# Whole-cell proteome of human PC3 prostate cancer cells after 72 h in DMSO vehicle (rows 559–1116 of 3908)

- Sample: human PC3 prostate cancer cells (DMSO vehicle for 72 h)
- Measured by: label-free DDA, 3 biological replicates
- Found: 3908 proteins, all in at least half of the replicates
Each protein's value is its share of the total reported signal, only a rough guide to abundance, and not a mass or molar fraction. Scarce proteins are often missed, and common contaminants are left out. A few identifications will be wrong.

gene	abundance (ppm)	detected in
NOMO2	300	3/3
DPYSL2	300	3/3
CYB5R3	300	3/3
SNRPA	300	3/3
RTN3	300	3/3
MGST1	300	3/3
BCLAF1	300	3/3
ALCAM	300	3/3
CAPRIN1	300	3/3
RPL10	300	3/3
ARCN1	300	3/3
ARF1	300	3/3
NAT10	300	3/3
LGALS3	300	3/3
MAT2A	300	3/3
PFKL	290	3/3
COTL1	290	3/3
THRAP3	290	3/3
HPRT1	290	3/3
APRT	290	3/3
IDH2	290	3/3
SSR4	290	3/3
LMAN1	290	3/3
CSDE1	290	3/3
NUDC	290	3/3
OAT	290	3/3
GRSF1	290	3/3
RPS15	290	3/3
PNP	290	3/3
MYL12B	290	3/3
PGM1	290	3/3
UGGT1	290	3/3
TUBB3	290	3/3
FHL1	290	3/3
IGF2BP2	290	3/3
PSMD3	290	3/3
ALDH9A1	290	3/3
EHD4	280	3/3
HNRNPUL2	280	3/3
UBE2I	280	3/3
OTUB1	280	3/3
GFPT1	280	3/3
KPNA4	280	3/3
AARS1	280	3/3
BSG	280	3/3
ADH5	280	3/3
COL6A2	280	3/3
PSMB2	280	3/3
SFN	280	3/3
PCBD1	280	3/3
DDX6	280	3/3
DDX49	280	3/3
DAG1	280	3/3
PNPO	280	3/3
HNRNPH1	280	3/3
NAA15	280	3/3
NDUFS1	270	3/3
EIF3CL	270	3/3
RPL26	270	3/3
GALNT2	270	3/3
ATP5PB	270	3/3
H3C15	270	3/3
MYDGF	270	3/3
ETFA	270	3/3
NMT1	270	3/3
RAVER1	270	3/3
EIF6	270	3/3
ECI2	270	3/3
SLC25A11	270	3/3
SFXN1	260	3/3
RDH11	260	3/3
SRSF2	260	3/3
SRP14	260	3/3
PFDN2	260	3/3
PABPC4	260	3/3
NRDC	260	3/3
HNRNPR	260	3/3
MYO1C	260	3/3
EIF2A	260	3/3
ARPC1B	260	3/3
SLC3A2	260	3/3
FEN1	260	3/3
PGLS	260	3/3
ABHD10	260	3/3
CUL2	260	3/3
SPAG9	260	3/3
SF3B2	250	3/3
GLUD1	250	3/3
ETFB	250	3/3
HNRNPL	250	3/3
SUB1	250	3/3
SRPRB	250	3/3
MCTS1	250	3/3
SARNP	250	3/3
ESD	250	3/3
LMNB1	250	3/3
CDC42	250	3/3
KRT18	250	3/3
ST13	250	3/3
S100A16	250	3/3
SLC25A1	250	3/3
HPCAL1	250	3/3
DLST	250	3/3
MAPRE1	250	3/3
KIF5B	250	3/3
NUP93	250	3/3
AGR2	250	3/3
SEC31A	240	3/3
CHD4	240	3/3
CNN3	240	3/3
GFUS	240	3/3
CTSC	240	3/3
TUBB4A	240	3/3
GPD2	240	3/3
ARL8B	240	3/3
NARS1	240	3/3
MAP1B	240	3/3
UBE2D3	240	3/3
PFDN6	240	3/3
AIFM1	240	3/3
JPT1	240	3/3
TIMM44	240	3/3
PSMD8	240	3/3
PFKP	240	3/3
PITRM1	240	3/3
NUMA1	240	3/3
SKP1	240	3/3
SRM	240	3/3
PLOD3	240	3/3
CYFIP1	240	3/3
RTRAF	240	3/3
PSME3	240	3/3
SRSF7	240	3/3
DDX46	240	3/3
EIF4B	240	3/3
SRP68	240	3/3
PFAS	240	3/3
WDHD1	240	3/3
HARS1	240	3/3
NRP1	230	3/3
PRDX4	230	3/3
AK2	230	3/3
ATP5PD	230	3/3
LRRC47	230	3/3
YWHAG	230	3/3
STRAP	230	3/3
TPP1	230	3/3
YARS1	230	3/3
SCRIB	230	3/3
STMN1	230	3/3
HSD17B12	230	3/3
FERMT2	230	3/3
TRMT10C	230	3/3
HSPBP1	230	3/3
CPT1A	230	3/3
SEC61A1	230	3/3
SQOR	230	3/3
APOBEC3C	220	3/3
CDC37	220	3/3
TMEM33	220	3/3
HK2	220	3/3
TMED7	220	3/3
HNRNPA3	220	3/3
PSMD14	220	3/3
USP9X	220	3/3
NDUFA9	220	3/3
VDAC3	220	3/3
FDPS	220	3/3
RBM39	220	3/3
PRKACA	220	3/3
NIBAN2	220	3/3
BUB3	220	3/3
EIF3K	220	3/3
EIF3D	220	3/3
RBBP4	220	3/3
SSR1	220	3/3
PGRMC2	220	3/3
BTF3	220	3/3
RAD23B	220	3/3
CMPK1	220	3/3
ISG15	220	3/3
SRRT	220	3/3
LARP7	220	3/3
GFM1	220	3/3
LTA4H	210	3/3
FLII	210	3/3
ATP5F1D	210	3/3
PPA2	210	3/3
UBE2V1	210	3/3
TWF2	210	3/3
MT-CO2	210	3/3
ACTR2	210	3/3
LASP1	210	3/3
CCAR2	210	3/3
RAC1	210	3/3
CCDC47	210	3/3
ACSL3	210	3/3
EPHX1	210	3/3
PSMA2	210	3/3
DNMT1	210	3/3
TMEM43	210	3/3
CSNK2A1	210	3/3
MTA2	210	3/3
PSAT1	210	3/3
UBE2O	210	3/3
RAB1A	210	3/3
SNRPA1	210	3/3
SARS1	210	3/3
UBE2M	210	3/3
XRN2	210	3/3
DLAT	210	3/3
PSMA5	210	3/3
NAXE	210	3/3
PSMD12	210	3/3
CUTA	210	3/3
PDHA1	210	3/3
SNRPD3	210	3/3
AP2A2	200	3/3
AGK	200	3/3
RRP12	200	3/3
SPATS2L	200	3/3
SACM1L	200	3/3
BAG6	200	3/3
CAMK2G	200	3/3
TECR	200	3/3
GDI1	200	3/3
IDH3A	200	3/3
PDXK	200	3/3
NDUFV1	200	3/3
RPL31	200	2/3
C1QBP	200	3/3
SUCLG1	200	3/3
SEC23B	200	3/3
TPP2	200	3/3
STAU1	190	3/3
TFG	190	3/3
STT3B	190	3/3
RRBP1	190	3/3
PDE12	190	3/3
SRP9	190	3/3
DCTN2	190	3/3
DYNLL1	190	3/3
PFN2	190	3/3
GATD3B	190	3/3
ACTR1A	190	3/3
RCN1	190	3/3
LAP3	190	3/3
SUPT16H	190	3/3
DNAJB1	190	3/3
EPB41L3	190	3/3
CPSF2	190	3/3
AK1	190	3/3
RANBP3	190	3/3
FARSA	190	3/3
PSMD6	190	3/3
ILVBL	190	3/3
RAB14	190	3/3
PDLIM7	190	3/3
ELOC	190	3/3
PDHB	190	3/3
ADAR	190	3/3
ABCF1	190	3/3
KHDRBS1	190	3/3
PSMA3	190	3/3
MAPK1	190	3/3
TK1	190	3/3
ALDH3A2	190	3/3
NUDCD1	190	3/3
COLGALT1	190	3/3
ERGIC1	180	3/3
GOT1	180	3/3
ANXA4	180	3/3
DPYSL3	180	3/3
ASPH	180	3/3
SGPL1	180	3/3
NUP210	180	3/3
CPSF6	180	3/3
CCAR1	180	3/3
HDAC1	180	3/3
CD59	180	3/3
ABCF2	180	3/3
MTREX	180	3/3
TRAM1	180	3/3
NAP1L4	180	3/3
GAA	180	3/3
CNOT1	180	3/3
SNU13	180	3/3
ATP6V1A	180	3/3
H2AX	170	3/3
VAT1	170	3/3
KPNA1	170	3/3
CERS2	170	3/3
NUP133	170	3/3
AFG3L2	170	3/3
PKP1	170	3/3
DERL1	170	3/3
APEH	170	3/3
UTP20	170	3/3
HMGB3	170	3/3
PMPCA	170	3/3
PRKAR2A	170	3/3
SYNGR2	170	3/3
FAF2	170	3/3
TPR	170	3/3
TCERG1	170	3/3
UTRN	170	3/3
ARPC5	170	3/3
AIMP2	170	3/3
DCTN1	170	3/3
UNC45A	170	3/3
GPS1	170	3/3
DNAJC11	170	3/3
TIMM13	170	3/3
USP5	170	3/3
SRI	170	3/3
GRPEL1	170	3/3
MTPN	170	3/3
AK4	170	3/3
CRYZ	170	3/3
SRSF1	160	3/3
PSMB5	160	3/3
RRP1B	160	3/3
SF3A3	160	3/3
ACAA1	160	3/3
TWF1	160	3/3
U2AF1	160	3/3
SNRPE	160	3/3
PAIP1	160	3/3
DBI	160	3/3
GSR	160	3/3
MLEC	160	3/3
PDCD6	160	3/3
PNPLA6	160	3/3
SBDS	160	3/3
DNAJC9	160	3/3
SERPINB5	160	3/3
HINT1	160	3/3
ZNF185	160	3/3
NSUN2	160	3/3
ADSL	160	3/3
AGPS	160	3/3
PSMC5	160	3/3
SRC	160	3/3
SART1	160	3/3
AP2S1	160	3/3
PPP2CA	160	3/3
POLD1	160	3/3
NIT2	160	3/3
LETM1	160	3/3
SERPINB6	160	3/3
PLOD2	160	3/3
MAVS	160	3/3
PPIF	160	3/3
TMED9	160	3/3
HADH	160	3/3
PDCD10	160	3/3
TMEM14C	160	3/3
BRIX1	160	3/3
CSTF2T	160	3/3
H3-3A	160	3/3
TCOF1	160	3/3
NSFL1C	150	3/3
AAAS	150	3/3
NUP50	150	3/3
EMD	150	3/3
GLRX3	150	3/3
THOC2	150	3/3
SAMM50	150	3/3
IGF2R	150	3/3
ALDOC	150	3/3
GNPDA1	150	3/3
XPO5	150	3/3
LUC7L2	150	3/3
CDC5L	150	3/3
HM13	150	3/3
TMX2	150	3/3
NUP160	150	3/3
PSMB4	150	3/3
RPA1	150	3/3
CORO1B	150	3/3
PSMB6	150	3/3
BLVRA	150	3/3
CBX3	150	3/3
TOMM40	150	3/3
SCFD1	150	3/3
PEPD	150	3/3
OCIAD2	150	3/3
MGST3	150	3/3
CDCP1	150	3/3
AP3M1	150	3/3
DAP3	150	3/3
S100A6	150	3/3
RECQL	150	3/3
ACBD3	150	3/3
HCFC1	150	3/3
DIAPH1	150	3/3
TBCA	140	3/3
RAE1	140	3/3
EMC7	140	3/3
SH3BGRL3	140	3/3
HNRNPH3	140	3/3
HNRNPA0	140	3/3
EIF2B4	140	3/3
GSPT1	140	3/3
SMARCA1	140	3/3
HACD3	140	3/3
CNDP2	140	3/3
GSTM3	140	3/3
DDX39B	140	3/3
CNP	140	3/3
ERGIC2	140	3/3
UBE2L3	140	3/3
SMCHD1	140	3/3
SAFB2	140	3/3
MTHFD2	140	3/3
SMC2	140	3/3
RPS27	140	3/3
RALY	140	3/3
CLIC4	140	3/3
POLR1A	140	3/3
ATP1B3	140	3/3
ELAC2	140	3/3
TARDBP	140	3/3
PRPF6	140	3/3
PSMA4	140	3/3
LMNB2	140	3/3
RAB5A	140	3/3
TUBG1	140	3/3
DDX42	140	3/3
PYCR2	140	3/3
USP10	140	3/3
RIC8A	140	3/3
SUMO1P1	140	3/3
ITGB4	140	3/3
HERC4	140	3/3
SCAMP3	140	3/3
AP1G1	140	3/3
SUPV3L1	140	3/3
PGRMC1	140	3/3
SRP54	140	3/3
COX5B	130	3/3
SNX2	130	3/3
CFL2	130	3/3
RRM2	130	3/3
DYNC1LI1	130	3/3
AP1B1	130	3/3
MYADM	130	3/3
NT5C2	130	3/3
CRTAP	130	3/3
LIN7C	130	3/3
EIF4A2	130	3/3
GNB1	130	3/3
NES	130	3/3
SGTA	130	3/3
SMARCA4	130	3/3
SEPTIN7	130	3/3
KDELR2	130	3/3
VPS4B	130	3/3
GMPPB	130	3/3
ZMPSTE24	130	3/3
PCYOX1	130	3/3
NNT	130	3/3
CDK5	130	3/3
SLC25A10	130	3/3
ATXN10	130	3/3
DNAAF5	130	3/3
XPOT	130	3/3
SYPL1	130	3/3
MRPS7	130	3/3
CYP51A1	130	3/3
PELP1	130	3/3
SLC25A24	130	3/3
SART3	130	3/3
PAFAH1B2	130	3/3
ATXN2L	130	3/3
RAD23A	130	3/3
PSPC1	130	3/3
TMOD3	130	3/3
TSFM	130	3/3
CNPY2	130	3/3
COX6B1	130	3/3
POLR1C	130	3/3
LIMA1	130	3/3
PTPN11	130	3/3
BCAP31	130	3/3
CSRP1	130	3/3
CYB5B	130	3/3
EIF2B1	130	3/3
TNPO3	130	3/3
PGM2	130	3/3
CSNK2B	130	3/3
POLR2B	130	3/3
SDF4	130	3/3
RAB2A	130	3/3
ACOT9	130	3/3
ANP32E	130	3/3
FADS2	130	3/3
TMX3	130	3/3
ZC3HAV1	130	3/3
NDUFS3	130	3/3
IDH3B	130	3/3
FKBP10	130	3/3
SNRPD2	130	3/3
PFDN5	120	3/3
PSMB1	120	3/3
HNRNPUL1	120	3/3
YKT6	120	3/3
TBL2	120	3/3
MOGS	120	3/3
PSMB3	120	3/3
ANP32B	120	3/3
DNM1L	120	3/3
NUDT21	120	3/3
SNX12	120	3/3
MTDH	120	3/3
TNPO2	120	3/3
VBP1	120	3/3
TJP1	120	3/3
NDUFA10	120	3/3
GNAS	120	3/3
SORD	120	3/3
UBQLN1	120	3/3
SAMHD1	120	3/3
TNKS1BP1	120	3/3
COPE	120	3/3
SUCLA2	120	3/3
RANBP1	120	3/3
RBM4	120	3/3
GPX8	120	3/3
PSMF1	120	3/3
AKAP12	120	3/3
MARS2	120	3/3
DRG1	120	3/3
EIF3J	120	3/3
COPS2	120	3/3
ABHD14B	120	3/3
RNPEP	120	3/3
TACO1	120	3/3
NDUFB10	120	3/3
NASP	120	3/3
PRRC2C	120	3/3
KLC1	120	3/3
PSMD10	120	3/3
ACSL4	120	3/3
GNPNAT1	120	3/3
NOC2L	120	3/3
DPP3	120	3/3
IMPA1	120	3/3
UBAP2L	120	3/3
GSTO1	120	3/3
SNRPB	120	3/3
TBCD	120	3/3
NUP107	120	3/3
ARHGAP1	120	3/3
NDUFA4	120	3/3
PSMD5	120	3/3
NUP153	120	3/3
POR	120	3/3